Title: Caenorhabditis elegans CELE_Y59A8B.10 K Homology domain-containing protein

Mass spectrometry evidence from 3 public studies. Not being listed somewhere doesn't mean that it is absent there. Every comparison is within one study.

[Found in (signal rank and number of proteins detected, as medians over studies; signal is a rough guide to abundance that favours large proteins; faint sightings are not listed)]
  whole body: #920 of 3500 (2 studies, 550 to 1300)
  dauer larva: #960 of 3100 (1 study)
  larva: #1000 of 3300 (1 study)